## Ranbp16, Ran-binding protein 16 in Drosophila melanogaster

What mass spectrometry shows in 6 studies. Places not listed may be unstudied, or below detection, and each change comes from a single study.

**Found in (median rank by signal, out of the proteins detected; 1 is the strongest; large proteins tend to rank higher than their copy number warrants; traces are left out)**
- testis | rank 940 of 5700 (1 study)
- S2R+ cells | rank 1300 of 4200 (1 study)
- preblastoderm embryo extract | rank 1000 of 2500 (1 study)
- prepupa | rank 3900 of 6900 (1 study)

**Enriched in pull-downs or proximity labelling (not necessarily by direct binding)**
- anti-GFP pull-downs from ovaries of transgenic Drosophila melanogaster flies | Nanos-GFP pull-down vs GFP alone | 9.8× (n=3)
- oligo-dT polyA+ RNA pull-downs from Drosophila S2 cells | formaldehyde crosslinked vs non-crosslinked | quantified only in FA (n=3)